asp, Protein abnormal spindle in Drosophila melanogaster

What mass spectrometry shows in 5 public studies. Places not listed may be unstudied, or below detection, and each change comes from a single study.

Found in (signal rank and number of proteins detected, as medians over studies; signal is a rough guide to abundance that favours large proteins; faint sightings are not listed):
- preblastoderm embryo extract [no. 550 of 2500 (1 study)]
- testis [no. 3600 of 5700 (1 study)]

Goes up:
- Fl(2)d knockdown vs lacZ control knockdown, in Drosophila S2R+ cells: 1.6× (n=4)

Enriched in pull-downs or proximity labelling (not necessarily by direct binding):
- Hrp48-GFP pull-down vs GFP alone, in anti-GFP pull-downs from ovaries of transgenic Drosophila melanogaster flies: quantified only in Hrp48 (n=3)
- Vasa-GFP pull-down vs GFP alone, in anti-GFP pull-downs from ovaries of transgenic Drosophila melanogaster flies: quantified only in Vasa (n=3)
- hangover-GFP anti-GFP IP vs untagged control anti-GFP IP, in nuclear extracts of Drosophila S2 cells: quantified only in hangover-GFP IP (n=3)